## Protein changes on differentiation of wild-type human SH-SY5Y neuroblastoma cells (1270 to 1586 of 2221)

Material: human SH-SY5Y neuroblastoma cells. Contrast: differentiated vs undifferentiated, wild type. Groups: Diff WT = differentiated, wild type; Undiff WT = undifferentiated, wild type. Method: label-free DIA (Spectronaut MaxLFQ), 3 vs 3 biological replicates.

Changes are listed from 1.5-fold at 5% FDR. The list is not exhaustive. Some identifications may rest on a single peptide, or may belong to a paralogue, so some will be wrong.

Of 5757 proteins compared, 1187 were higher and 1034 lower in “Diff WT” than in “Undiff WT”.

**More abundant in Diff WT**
• CD99L2 (CD99 antigen-like protein 2); 2.1×, 3/3 agree, q=0.002
• CACNA2D1 (Voltage-dependent calcium channel subunit alpha-2/delta-1); 2.1×, 3/3 agree, q=1e-07
• CCNYL1 (Cyclin-Y-like protein 1); 2.1×, 3/3 agree, q=0.03
• NEK3 (Serine/threonine-protein kinase Nek3); 2.1×, 3/3 agree, q=0.05
• MMAB (Corrinoid adenosyltransferase MMAB); 2.1×, 3/3 agree, q=0.0003
• SEL1L (Protein sel-1 homolog 1); 2.1×, 3/3 agree, q=0.001
• TRIOBP (TRIO and F-actin-binding protein); 2.1×, 3/3 agree, q=0.003
• COQ9 (Ubiquinone biosynthesis protein COQ9, mitochondrial); 2.1×, 3/3 agree, q=3e-05
• SCLY (Selenocysteine lyase); 2.1×, 3/3 agree, q=0.0003
• SMIM20 (Small integral membrane protein 20); 2.1×, 3/3 agree, q=0.002
• PTPN12 (Tyrosine-protein phosphatase non-receptor type 12); 2.1×, 3/3 agree, q=1e-05
• CCDC83 (Coiled-coil domain-containing protein 83); 2.1×, 3/3 agree, q=0.005
• PCF11 (Pre-mRNA cleavage complex 2 protein Pcf11); 2.1×, 3/3 agree, q=0.0004
• DYNLL2 (Dynein light chain 2, cytoplasmic); 2.1×, 3/3 agree, q=2e-05
• PAFAH1B3 (Platelet-activating factor acetylhydrolase IB subunit alpha1); 2.1×, 3/3 agree, q=3e-07
• TBC1D24 (TBC1 domain family member 24); 2.1×, 3/3 agree, q=0.0002
• TBC1D9B (TBC1 domain family member 9B); 2.1×, 3/3 agree, q=0.0004
• LCMT1 (Leucine carboxyl methyltransferase 1); 2.1×, 3/3 agree, q=0.0004
• ZNF385A (Zinc finger protein 385A); 2.1×, 3/3 agree, q=0.04
• AP1S2 (Isoform of P56377, AP complex subunit sigma); 2.1×, 3/3 agree, q=0.0002
• BPHL (Serine hydrolase BPHL); 2.1×, 3/3 agree, q=0.0002
• NR2F1 (COUP transcription factor 1); 2.1×, 3/3 agree, q=3e-05
• EI24 (Etoposide-induced protein 2.4 homolog); 2.1×, 3/3 agree, q=3e-05
• ABHD16A (Phosphatidylserine lipase ABHD16A); 2.1×, 3/3 agree, q=0.0007
• ZCCHC17 (Zinc finger CCHC domain-containing protein 17); 2.1×, 3/3 agree, q=0.03
• PIP5K1A (Phosphatidylinositol 4-phosphate 5-kinase type-1 alpha); 2.1×, 3/3 agree, q=0.009
• SMCR8 (Guanine nucleotide exchange protein SMCR8); 2.1×, 3/3 agree, q=0.004
• SLC25A4 (ADP/ATP translocase 1); 2.1×, 3/3 agree, q=8e-07
• TBC1D13 (TBC1 domain family member 13); 2.1×, 3/3 agree, q=2e-05
• TECPR1 (Tectonin beta-propeller repeat-containing protein 1); 2.1×, 3/3 agree, q=0.02
• ARSB (Arylsulfatase B); 2.1×, 3/3 agree, q=2e-05
• GOLGA5 (Golgin subfamily A member 5); 2.1×, 3/3 agree, q=0.007
• NECAP1 (Adaptin ear-binding coat-associated protein 1); 2.1×, 3/3 agree, q=0.0005
• PSMB3 (Proteasome subunit beta type-3); 2.1×, 3/3 agree, q=0.002
• PHOX2B (Paired mesoderm homeobox protein 2B); 2.1×, 3/3 agree, q=0.0003
• ATRN (Attractin); 2.1×, 3/3 agree, q=0.03
• TMUB1 (Transmembrane and ubiquitin-like domain-containing protein 1); 2.1×, 3/3 agree, q=2e-05
• FUT11 (GDP-fucose protein O-fucosyltransferase 4); 2.1×, 3/3 agree, q=0.02
• LRRC57 (Leucine-rich repeat-containing protein 57); 2×, 3/3 agree, q=0.0003
• TMSB10 (Thymosin beta-10); 2×, 3/3 agree, q=4e-06
• KIAA2013 (Uncharacterized protein KIAA2013); 2×, 3/3 agree, q=0.006
• GIT2 (ARF GTPase-activating protein GIT2); 2×, 3/3 agree, q=0.0002
• KLC4 (Kinesin light chain 4); 2×, 3/3 agree, q=0.0002
• EPHX2 (Bifunctional epoxide hydrolase 2); 2×, 3/3 agree, q=5e-05
• GNA13 (Guanine nucleotide-binding protein subunit alpha-13); 2×, 3/3 agree, q=2e-06
• SGPL1 (Sphingosine-1-phosphate lyase 1); 2×, 3/3 agree, q=1e-06
• CHD7 (Chromodomain-helicase-DNA-binding protein 7); 2×, 3/3 agree, q=0.002
• C1orf50 (Uncharacterized protein C1orf50); 2×, 3/3 agree, q=0.006
• SMAP2 (Stromal membrane-associated protein 2); 2×, 3/3 agree, q=0.005
• NPEPPS (Puromycin-sensitive aminopeptidase); 2×, 3/3 agree, q=9e-08
• PSPH (Phosphoserine phosphatase); 2×, 3/3 agree, q=2e-06
• SNAPIN (SNARE-associated protein Snapin); 2×, 3/3 agree, q=2e-05
• UBE2D1/UBE2D4 (Ubiquitin-conjugating enzyme E2 D1); 2×, 3/3 agree, q=0.004
• INTS6 (Integrator complex subunit 6); 2×, 3/3 agree, q=0.001
• GALC (Galactocerebrosidase); 2×, 3/3 agree, q=0.002
• MGAT5 (Alpha-1,6-mannosylglycoprotein 6-beta-N-acetylglucosaminyltransferase A); 2×, 3/3 agree, q=0.009
• ANKLE2 (Ankyrin repeat and LEM domain-containing protein 2); 2×, 3/3 agree, q=0.007
• C2CD5 (C2 domain-containing protein 5); 2×, 3/3 agree, q=0.0004
• CYB5B (Cytochrome b5 type B); 2×, 3/3 agree, q=4e-06
• SUOX (Sulfite oxidase, mitochondrial); 2×, 3/3 agree, q=0.001
• VAT1 (Synaptic vesicle membrane protein VAT-1 homolog); 2×, 3/3 agree, q=4e-07
• PGRMC1 (Membrane-associated progesterone receptor component 1); 2×, 3/3 agree, q=1e-06
• SRC (Proto-oncogene tyrosine-protein kinase Src); 2×, 3/3 agree, q=2e-05
• H2BC20P/H2BC19P (Putative histone H2B type 2-C); 2×, 3/3 agree, q=0.004
• ALDH5A1 (Succinate-semialdehyde dehydrogenase, mitochondrial); 2×, 3/3 agree, q=0.0002
• EPN1 (Epsin-1); 2×, 3/3 agree, q=0.0003
• GPX1 (Glutathione peroxidase 1); 2×, 3/3 agree, q=3e-06
• EIF4A2 (Eukaryotic initiation factor 4A-II); 2×, 3/3 agree, q=1e-05
• DDT (D-dopachrome decarboxylase); 2×, 3/3 agree, q=8e-07
• NPC2 (NPC intracellular cholesterol transporter 2); 2×, 3/3 agree, q=2e-05
• AKAP9 (A-kinase anchor protein 9); 2×, 3/3 agree, q=1e-05
• VPS18 (Vacuolar protein sorting-associated protein 18 homolog); 2×, 3/3 agree, q=0.0003
• PCGF2 (Polycomb group RING finger protein 2); 2×, 3/3 agree, q=0.009
• PIGBOS1 (Protein PIGBOS1); 2×, 3/3 agree, q=0.04
• RETREG3 (Reticulophagy regulator 3); 2×, 3/3 agree, q=0.007
• TMOD2 (Tropomodulin-2); 2×, 3/3 agree, q=8e-05
• CBX2 (Chromobox protein homolog 2); 2×, 3/3 agree, q=2e-05
• FBXO7 (F-box only protein 7); 2×, 3/3 agree, q=0.004
• DCAKD (Dephospho-CoA kinase domain-containing protein); 2×, 3/3 agree, q=6e-05
• CNRIP1 (CB1 cannabinoid receptor-interacting protein 1); 2×, 3/3 agree, q=0.0001
• AKAP13 (A-kinase anchor protein 13); 2×, 3/3 agree, q=0.0002
• PARD3 (Partitioning defective 3 homolog); 2×, 3/3 agree, q=5e-05
• PYGO2 (Pygopus homolog 2); 2×, 3/3 agree, q=0.0002
• RRAGC/RRAGD (Ras-related GTP-binding protein C); 2×, 3/3 agree, q=0.0003
• BBLN (Bublin coiled-coil protein); 2×, 3/3 agree, q=0.003
• DTX3 (Probable E3 ubiquitin-protein ligase DTX3); 2×, 3/3 agree, q=0.003
• IFT81 (Intraflagellar transport protein 81 homolog); 2×, 3/3 agree, q=0.04
• STMN2 (Stathmin-2); 2×, 3/3 agree, q=3e-06
• CMTM4 (CKLF-like MARVEL transmembrane domain-containing protein 4); 2×, 3/3 agree, q=0.003
• SH3GLB2 (Endophilin-B2); 2×, 3/3 agree, q=3e-06
• PPP2R5C (Serine/threonine-protein phosphatase 2A 56 kDa regulatory subunit gamma isoform); 2×, 3/3 agree, q=7e-05
• ANTXR2 (Anthrax toxin receptor 2); 2×, 3/3 agree, q=2e-05
• LPGAT1 (Acyl-CoA:lysophosphatidylglycerol acyltransferase 1); 2×, 3/3 agree, q=0.005
• NBEA (Neurobeachin); 2×, 3/3 agree, q=0.0001
• PSMB1 (Proteasome subunit beta type-1); 2×, 3/3 agree, q=1e-05
• PSMA3 (Proteasome subunit alpha type-3); 2×, 3/3 agree, q=2e-06
• PTPRS (Receptor-type tyrosine-protein phosphatase S); 2×, 3/3 agree, q=0.0002
• LRBA (Lipopolysaccharide-responsive and beige-like anchor protein); 2×, 3/3 agree, q=0.0002
• ATP7A (Copper-transporting ATPase 1); 2×, 3/3 agree, q=7e-06
• PRKD2 (Serine/threonine-protein kinase D2); 2×, 3/3 agree, q=0.007
• Mgu (Uroporphyrinogen-III synthase); 2×, 3/3 agree, q=0.001
• CFDP1 (Craniofacial development protein 1); 2×, 3/3 agree, q=0.0002
• C11orf54 (Ester hydrolase C11orf54); 1.9×, 3/3 agree, q=2e-05
• BCR (Breakpoint cluster region protein); 1.9×, 3/3 agree, q=1e-05
• SPNS1 (Protein spinster homolog 1); 1.9×, 3/3 agree, q=0.0003
• NME6 (Nucleoside diphosphate kinase 6); 1.9×, 3/3 agree, q=0.002
• VIPAS39 (Spermatogenesis-defective protein 39 homolog); 1.9×, 3/3 agree, q=0.0003
• INPP4A (Inositol polyphosphate-4-phosphatase type I A); 1.9×, 3/3 agree, q=0.0003
• PI4KB (Phosphatidylinositol 4-kinase beta); 1.9×, 3/3 agree, q=0.02
• LAMC1 (Laminin subunit gamma-1); 1.9×, 3/3 agree, q=3e-05
• PAK1 (Serine/threonine-protein kinase PAK 1); 1.9×, 3/3 agree, q=0.0003
• CDK6 (Cyclin-dependent kinase 6); 1.9×, 3/3 agree, q=7e-07
• DCLK2 (Serine/threonine-protein kinase DCLK2); 1.9×, 3/3 agree, q=0.007
• MTX3 (Metaxin-3); 1.9×, 3/3 agree, q=0.01
• DENND4C (DENN domain-containing protein 4C); 1.9×, 3/3 agree, q=0.003
• REXO4 (RNA exonuclease 4); 1.9×, 3/3 agree, q=0.005
• MOGS (Mannosyl-oligosaccharide glucosidase); 1.9×, 3/3 agree, q=1e-06
• GATD1 (Glutamine amidotransferase-like class 1 domain-containing protein 1); 1.9×, 3/3 agree, q=0.0004
• NAGK (N-acetyl-D-glucosamine kinase); 1.9×, 3/3 agree, q=3e-06
• PCOLCE (Procollagen C-endopeptidase enhancer 1); 1.9×, 3/3 agree, q=0.001
• CSTF2T (Cleavage stimulation factor subunit 2 tau variant); 1.9×, 3/3 agree, q=0.001
• ZBED1 (E3 SUMO-protein ligase ZBED1); 1.9×, 3/3 agree, q=0.0006
• RAB21 (Ras-related protein Rab-21); 1.9×, 3/3 agree, q=0.002
• POLB (DNA polymerase beta); 1.9×, 3/3 agree, q=7e-05
• ELF2 (ETS-related transcription factor Elf-2); 1.9×, 3/3 agree, q=0.04
• ARL2BP (ADP-ribosylation factor-like protein 2-binding protein); 1.9×, 3/3 agree, q=0.0001
• GPALPP1 (GPALPP motifs-containing protein 1); 1.9×, 3/3 agree, q=0.0004
• XPNPEP1 (Xaa-Pro aminopeptidase 1); 1.9×, 3/3 agree, q=2e-06
• CPD (Carboxypeptidase D); 1.9×, 3/3 agree, q=3e-07
• CHD3 (Chromodomain-helicase-DNA-binding protein 3); 1.9×, 3/3 agree, q=8e-05
• HTRA2 (Serine protease HTRA2, mitochondrial); 1.9×, 3/3 agree, q=0.0003
• C1orf198 (Uncharacterized protein C1orf198); 1.9×, 3/3 agree, q=0.007
• PDZD8 (PDZ domain-containing protein 8); 1.9×, 3/3 agree, q=0.03
• RANBP9 (Ran-binding protein 9); 1.9×, 3/3 agree, q=0.003
• ALDH3A2 (Aldehyde dehydrogenase family 3 member A2); 1.9×, 3/3 agree, q=2e-05
• FKBP2 (Peptidyl-prolyl cis-trans isomerase FKBP2); 1.9×, 3/3 agree, q=0.0003
• MACROH2A2 (Core histone macro-H2A.2); 1.9×, 3/3 agree, q=2e-07
• PSMB5 (Proteasome subunit beta type-5); 1.9×, 3/3 agree, q=9e-06
• HIKESHI (Protein Hikeshi); 1.9×, 3/3 agree, q=0.0002
• SETMAR (Histone-lysine N-methyltransferase SETMAR); 1.9×, 3/3 agree, q=0.003
• TGFBRAP1 (Transforming growth factor-beta receptor-associated protein 1); 1.9×, 3/3 agree, q=0.003
• C11orf68 (UPF0696 protein C11orf68); 1.9×, 3/3 agree, q=0.001
• CIRBP (Cold-inducible RNA-binding protein); 1.9×, 3/3 agree, q=6e-07
• NAT14 (Probable N-acetyltransferase 14); 1.9×, 3/3 agree, q=0.0005
• RIC8A (Chaperone Ric-8A); 1.9×, 3/3 agree, q=9e-05
• RBM15B (Putative RNA-binding protein 15B); 1.9×, 3/3 agree, q=6e-05
• GTPBP3 (5-taurinomethyluridine-[tRNA] synthase subunit GTPB3, mitochondrial); 1.9×, 3/3 agree, q=0.04
• SETD1A (Histone-lysine N-methyltransferase SETD1A); 1.9×, 3/3 agree, q=0.002
• VPS8 (Vacuolar protein sorting-associated protein 8 homolog); 1.9×, 3/3 agree, q=0.0006
• LAMP1 (Lysosome-associated membrane glycoprotein 1); 1.9×, 3/3 agree, q=0.0009
• TUT4 (Terminal uridylyltransferase 4); 1.9×, 3/3 agree, q=0.0008
• PSMB7 (Proteasome subunit beta type-7); 1.9×, 3/3 agree, q=1e-05
• MTFMT (Methionyl-tRNA formyltransferase, mitochondrial); 1.9×, 3/3 agree, q=0.03
• PHC2 (Polyhomeotic-like protein 2); 1.9×, 3/3 agree, q=1e-05
• NCOA2 (Nuclear receptor coactivator 2); 1.9×, 3/3 agree, q=0.0009
• LSM3 (U6 snRNA-associated Sm-like protein LSm3); 1.9×, 3/3 agree, q=3e-06
• CKB (Creatine kinase B-type); 1.9×, 3/3 agree, q=2e-07
• MVD (Diphosphomevalonate decarboxylase); 1.9×, 3/3 agree, q=0.0004
• SCRN1 (Secernin-1); 1.9×, 3/3 agree, q=3e-06

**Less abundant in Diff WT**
• DCTD (Deoxycytidylate deaminase); 1.9×, 3/3 agree, q=0.02
• RPL18A (Large ribosomal subunit protein eL20); 1.9×, 3/3 agree, q=4e-06
• EML5 (Echinoderm microtubule-associated protein-like 5); 1.9×, 3/3 agree, q=0.002
• PHF6 (PHD finger protein 6); 1.9×, 3/3 agree, q=0.0001
• LIG1 (DNA ligase 1); 1.9×, 3/3 agree, q=9e-06
• EIF3I (Eukaryotic translation initiation factor 3 subunit I); 1.9×, 3/3 agree, q=3e-06
• MTPAP (Poly(A) RNA polymerase, mitochondrial); 1.9×, 3/3 agree, q=5e-05
• DSTN (Destrin); 1.9×, 3/3 agree, q=4e-05
• EIF3E (Eukaryotic translation initiation factor 3 subunit E); 1.9×, 3/3 agree, q=6e-07
• REEP4 (Receptor expression-enhancing protein 4); 1.9×, 3/3 agree, q=0.05
• GMPPA (Mannose-1-phosphate guanylyltransferase regulatory subunit alpha); 1.9×, 3/3 agree, q=0.0002
• PAK1IP1 (p21-activated protein kinase-interacting protein 1); 1.9×, 3/3 agree, q=0.002
• QKI (KH domain-containing RNA-binding protein QKI); 1.9×, 3/3 agree, q=4e-06
• LYSMD2 (LysM and putative peptidoglycan-binding domain-containing protein 2); 1.9×, 3/3 agree, q=0.008
• CNN2 (Calponin-2); 1.9×, 3/3 agree, q=7e-06
• PITPNB (Phosphatidylinositol transfer protein beta isoform); 1.9×, 3/3 agree, q=3e-07
• RPL35A (Large ribosomal subunit protein eL33); 1.9×, 3/3 agree, q=0.0001
• TXNDC5 (Thioredoxin domain-containing protein 5); 1.9×, 3/3 agree, q=8e-07
• PRDX6 (Peroxiredoxin-6); 1.9×, 3/3 agree, q=5e-07
• ACTN1 (Alpha-actinin-1); 1.9×, 3/3 agree, q=7e-07
• SERPINH1 (Serpin H1); 1.9×, 3/3 agree, q=2e-07
• MAK16 (Protein MAK16 homolog); 1.9×, 3/3 agree, q=0.0004
• ABCF2 (ATP-binding cassette sub-family F member 2); 1.9×, 3/3 agree, q=3e-06
• DNTTIP2 (Deoxynucleotidyltransferase terminal-interacting protein 2); 1.9×, 3/3 agree, q=7e-05
• ADISSP (Adipose-secreted signaling protein); 1.9×, 3/3 agree, q=2e-05
• NOP2 (28S rRNA (cytosine(4447)-C(5))-methyltransferase); 1.9×, 3/3 agree, q=1e-06
• PMS1 (PMS1 protein homolog 1); 1.9×, 3/3 agree, q=0.003
• POLD1 (DNA polymerase delta catalytic subunit); 1.9×, 3/3 agree, q=6e-06
• CORO1C (Coronin-1C); 1.9×, 3/3 agree, q=9e-06
• DPY19L3 (Protein C-mannosyl-transferase DPY19L3); 1.9×, 3/3 agree, q=0.04
• SDF4 (45 kDa calcium-binding protein); 1.9×, 3/3 agree, q=2e-05
• IRF2BP2 (Interferon regulatory factor 2-binding protein 2); 1.9×, 3/3 agree, q=2e-05
• PPP1CB (Serine/threonine-protein phosphatase PP1-beta catalytic subunit); 1.9×, 3/3 agree, q=0.002
• SFXN3 (Sideroflexin-3); 1.9×, 3/3 agree, q=5e-06
• CCT7 (T-complex protein 1 subunit eta); 1.9×, 3/3 agree, q=6e-07
• ESF1 (ESF1 homolog); 1.9×, 3/3 agree, q=0.003
• RPS9 (Small ribosomal subunit protein uS4); 1.9×, 3/3 agree, q=2e-06
• PSMG1 (Proteasome assembly chaperone 1); 1.9×, 3/3 agree, q=0.001
• RPL12 (Large ribosomal subunit protein uL11); 1.9×, 3/3 agree, q=2e-06
• PIP5K1B (Phosphatidylinositol 4-phosphate 5-kinase type-1 beta); 1.9×, 2/2 agree, q=0.02
• EIF4A1 (Eukaryotic initiation factor 4A-I); 1.9×, 3/3 agree, q=4e-07
• C1orf174 (UPF0688 protein C1orf174); 1.9×, 3/3 agree, q=0.04
• KNTC1 (Kinetochore-associated protein 1); 1.9×, 3/3 agree, q=5e-05
• CHD1 (Chromodomain-helicase-DNA-binding protein 1); 1.9×, 3/3 agree, q=0.0002
• UCK2 (Uridine-cytidine kinase 2); 1.9×, 3/3 agree, q=2e-05
• SORCS1 (VPS10 domain-containing receptor SorCS1); 1.9×, 3/3 agree, q=7e-05
• GRWD1 (Glutamate-rich WD repeat-containing protein 1); 1.9×, 3/3 agree, q=3e-05
• PRKAG1 (5'-AMP-activated protein kinase subunit gamma-1); 1.9×, 3/3 agree, q=0.0002
• EIF3H (Eukaryotic translation initiation factor 3 subunit H); 1.9×, 3/3 agree, q=1e-06
• UHRF1 (E3 ubiquitin-protein ligase UHRF1); 1.9×, 3/3 agree, q=0.0004
• CTPS1 (CTP synthase 1); 1.9×, 3/3 agree, q=8e-06
• G6PD (Glucose-6-phosphate 1-dehydrogenase); 1.9×, 3/3 agree, q=6e-07
• DDX49 (Probable ATP-dependent RNA helicase DDX49); 1.9×, 3/3 agree, q=0.0003
• LIMA1 (LIM domain and actin-binding protein 1); 1.9×, 3/3 agree, q=6e-07
• EIF5A (Eukaryotic translation initiation factor 5A-1); 1.9×, 3/3 agree, q=0.0001
• RPL11 (Large ribosomal subunit protein uL5); 1.9×, 3/3 agree, q=1e-06
• HAUS3 (HAUS augmin-like complex subunit 3); 1.9×, 3/3 agree, q=0.009
• GMPR2 (GMP reductase 2); 1.9×, 3/3 agree, q=0.0006
• AGL (Glycogen debranching enzyme); 1.9×, 3/3 agree, q=6e-06
• NT5DC1 (5'-nucleotidase domain-containing protein 1); 1.9×, 3/3 agree, q=0.0002
• NOC2L (Nucleolar complex protein 2 homolog); 1.9×, 3/3 agree, q=2e-06
• EED (Polycomb protein EED); 1.9×, 3/3 agree, q=0.04
• RSU1 (Ras suppressor protein 1); 1.9×, 3/3 agree, q=5e-05
• NAP1L1 (Nucleosome assembly protein 1-like 1); 1.9×, 3/3 agree, q=6e-06
• SMAD5 (Mothers against decapentaplegic homolog 5); 1.9×, 3/3 agree, q=0.006
• MCM2 (DNA replication licensing factor MCM2); 1.9×, 3/3 agree, q=6e-07
• GPI (Glucose-6-phosphate isomerase); 1.9×, 3/3 agree, q=6e-07
• NAA25 (N-alpha-acetyltransferase 25, NatB auxiliary subunit); 1.9×, 3/3 agree, q=7e-05
• DDX47 (Probable ATP-dependent RNA helicase DDX47); 1.9×, 3/3 agree, q=1e-05
• TMEM201 (Transmembrane protein 201); 1.8×, 3/3 agree, q=0.05
• RPS15 (Small ribosomal subunit protein uS19); 1.8×, 3/3 agree, q=1e-05
• EXOSC3 (Exosome complex component RRP40); 1.8×, 3/3 agree, q=0.001
• RPL9 (Large ribosomal subunit protein uL6); 1.8×, 3/3 agree, q=0.0002
• FLNB (Filamin-B); 1.8×, 3/3 agree, q=2e-07
• KYAT3 (Kynurenine--oxoglutarate transaminase 3); 1.8×, 3/3 agree, q=1e-06
• MYO1B (Unconventional myosin-Ib); 1.8×, 3/3 agree, q=2e-07
• M6PR (Cation-dependent mannose-6-phosphate receptor); 1.8×, 3/3 agree, q=0.0008
• MYBBP1A (Myb-binding protein 1A); 1.8×, 3/3 agree, q=5e-07
• CDH11 (Cadherin-11); 1.8×, 2/2 agree, q=0.01
• RRBP1 (Ribosome-binding protein 1); 1.8×, 3/3 agree, q=2e-06
• ARIH2 (E3 ubiquitin-protein ligase ARIH2); 1.8×, 3/3 agree, q=0.001
• SNX5 (Sorting nexin-5); 1.8×, 3/3 agree, q=6e-05
• TIMELESS (Protein timeless homolog); 1.8×, 3/3 agree, q=0.0004
• NUDCD1 (NudC domain-containing protein 1); 1.8×, 3/3 agree, q=3e-06
• ELP2 (Elongator complex protein 2); 1.8×, 3/3 agree, q=6e-05
• TOE1 (Target of EGR1 protein 1); 1.8×, 3/3 agree, q=0.003
• RPN2 (Dolichyl-diphosphooligosaccharide--protein glycosyltransferase subunit 2); 1.8×, 3/3 agree, q=2e-07
• BIRC5 (Baculoviral IAP repeat-containing protein 5); 1.8×, 3/3 agree, q=0.03
• ADSL (Adenylosuccinate lyase); 1.8×, 3/3 agree, q=2e-06
• STK3 (Serine/threonine-protein kinase 3); 1.8×, 3/3 agree, q=0.002
• PRKAR1A (cAMP-dependent protein kinase type I-alpha regulatory subunit); 1.8×, 3/3 agree, q=4e-05
• RRAS2 (Ras-related protein R-Ras2); 1.8×, 3/3 agree, q=0.003
• NDUFV3 (NADH dehydrogenase [ubiquinone] flavoprotein 3, mitochondrial); 1.8×, 3/3 agree, q=4e-05
• MRM3 (rRNA methyltransferase 3, mitochondrial); 1.8×, 3/3 agree, q=0.002
• CDK2 (Cyclin-dependent kinase 2); 1.8×, 3/3 agree, q=7e-06
• ACTA2 (Actin, aortic smooth muscle); 1.8×, 3/3 agree, q=0.01
• MPHOSPH10 (U3 small nucleolar ribonucleoprotein protein MPP10); 1.8×, 3/3 agree, q=0.005
• PDCD11 (Protein RRP5 homolog); 1.8×, 3/3 agree, q=1e-06
• BMS1 (Ribosome biogenesis protein BMS1 homolog); 1.8×, 3/3 agree, q=3e-05
• RUVBL2 (RuvB-like 2); 1.8×, 3/3 agree, q=7e-06
• URB2 (Unhealthy ribosome biogenesis protein 2 homolog); 1.8×, 3/3 agree, q=0.02
• TPMT (Thiopurine S-methyltransferase); 1.8×, 3/3 agree, q=0.002
• COMT (Catechol O-methyltransferase); 1.8×, 3/3 agree, q=0.009
• NAA15 (N-alpha-acetyltransferase 15, NatA auxiliary subunit); 1.8×, 3/3 agree, q=5e-07
• H7C417 (readthrough, Mitochondrial fission process protein 1); 1.8×, 3/3 agree, q=0.01
• TMEM263 (Transmembrane protein 263); 1.8×, 3/3 agree, q=0.0001
• TBC1D16 (Isoform of Q8TBP0, TBC1 domain family member 16); 1.8×, 3/3 agree, q=0.0007
• RTF2 (Replication termination factor 2); 1.8×, 3/3 agree, q=0.002
• SAR1A (Small COPII coat GTPase SAR1A); 1.8×, 3/3 agree, q=1e-05
• EHBP1 (EH domain-binding protein 1); 1.8×, 3/3 agree, q=0.001
• CFAP298 (Cilia- and flagella-associated protein 298); 1.8×, 3/3 agree, q=0.003
• EIF2S3 (Eukaryotic translation initiation factor 2 subunit 3); 1.8×, 3/3 agree, q=3e-07
• TUBGCP2 (Gamma-tubulin complex component 2); 1.8×, 3/3 agree, q=1e-05
• HSD17B4 (Peroxisomal multifunctional enzyme type 2); 1.8×, 3/3 agree, q=4e-07
• APEH (Acylamino-acid-releasing enzyme); 1.8×, 3/3 agree, q=4e-06
• TBC1D23 (TBC1 domain family member 23); 1.8×, 3/3 agree, q=0.004
• RRP7A (Ribosomal RNA-processing protein 7 homolog A); 1.8×, 3/3 agree, q=0.04
• NAA20 (N-alpha-acetyltransferase 20); 1.8×, 3/3 agree, q=0.01
• CACYBP (Calcyclin-binding protein); 1.8×, 3/3 agree, q=3e-07
• SNX9 (Isoform of Q9Y5X1, Sorting nexin); 1.8×, 3/3 agree, q=1e-05
• CDC40 (Pre-mRNA-processing factor 17); 1.8×, 3/3 agree, q=2e-05
• LACTB2 (Endoribonuclease LACTB2); 1.8×, 3/3 agree, q=0.003
• CLUH (Isoform of O75153, Clustered mitochondria protein homolog); 1.8×, 3/3 agree, q=6e-06
• PAPOLG (Poly(A) polymerase gamma); 1.8×, 3/3 agree, q=0.05
• NUP153 (Nuclear pore complex protein Nup153); 1.8×, 3/3 agree, q=2e-06
• IARS1 (Isoleucine--tRNA ligase, cytoplasmic); 1.8×, 3/3 agree, q=3e-07
• CCT4 (T-complex protein 1 subunit delta); 1.8×, 3/3 agree, q=1e-06
• SPOUT1 (28S rRNA (uridine-N(3))-methyltransferase); 1.8×, 3/3 agree, q=5e-05
• SND1 (Staphylococcal nuclease domain-containing protein 1); 1.8×, 3/3 agree, q=3e-07
• RAN (GTP-binding nuclear protein Ran); 1.8×, 3/3 agree, q=3e-07
• HIRIP3 (HIRA-interacting protein 3); 1.8×, 3/3 agree, q=0.0008
• GRPEL1 (GrpE protein homolog 1, mitochondrial); 1.8×, 3/3 agree, q=5e-05
• PTEN (Phosphatidylinositol 3,4,5-trisphosphate 3-phosphatase and dual-specificity protein phosphatase PTEN); 1.8×, 3/3 agree, q=0.002
• ARPC1B (Actin-related protein 2/3 complex subunit 1B); 1.8×, 3/3 agree, q=4e-05
• UACA (Uveal autoantigen with coiled-coil domains and ankyrin repeats); 1.8×, 3/3 agree, q=0.003
• CMBL (Carboxymethylenebutenolidase homolog); 1.8×, 3/3 agree, q=2e-05
• TRIM65 (E3 ubiquitin-protein ligase TRIM65); 1.8×, 3/3 agree, q=0.003
• PBK (Lymphokine-activated killer T-cell-originated protein kinase); 1.8×, 3/3 agree, q=3e-05
• COPG1 (Coatomer subunit gamma-1); 1.8×, 3/3 agree, q=5e-07
• SSR4 (Translocon-associated protein subunit delta); 1.8×, 3/3 agree, q=2e-06
• MCM7 (DNA replication licensing factor MCM7); 1.8×, 3/3 agree, q=1e-06
• WDHD1 (WD repeat and HMG-box DNA-binding protein 1); 1.8×, 3/3 agree, q=8e-05
• PFKM (ATP-dependent 6-phosphofructokinase, muscle type); 1.8×, 3/3 agree, q=1e-06
• ABR (Active breakpoint cluster region-related protein); 1.8×, 3/3 agree, q=0.008
• CCT6A (T-complex protein 1 subunit zeta); 1.8×, 3/3 agree, q=2e-06
• RPS2 (Small ribosomal subunit protein uS5); 1.8×, 3/3 agree, q=3e-06
• TBL1XR1 (F-box-like/WD repeat-containing protein TBL1XR1); 1.7×, 3/3 agree, q=6e-05
• LRPAP1 (Alpha-2-macroglobulin receptor-associated protein); 1.7×, 3/3 agree, q=2e-05
• WDR74 (WD repeat-containing protein 74); 1.7×, 3/3 agree, q=0.002
• USP16 (Ubiquitin carboxyl-terminal hydrolase 16); 1.7×, 3/3 agree, q=0.02
• IFT140 (Intraflagellar transport protein 140 homolog); 1.7×, 3/3 agree, q=0.03
• MNAT1 (CDK-activating kinase assembly factor MAT1); 1.7×, 3/3 agree, q=0.02
• RPS6KA3 (Ribosomal protein S6 kinase alpha-3); 1.7×, 3/3 agree, q=0.0001
• MYH9 (Myosin-9); 1.7×, 3/3 agree, q=3e-07
• FRG1 (Protein FRG1); 1.7×, 3/3 agree, q=0.0001
• CEBPZ (CCAAT/enhancer-binding protein zeta); 1.7×, 3/3 agree, q=3e-06
• GLMN (Glomulin); 1.7×, 3/3 agree, q=0.009
• AP2S1 (AP-2 complex subunit sigma); 1.7×, 3/3 agree, q=7e-05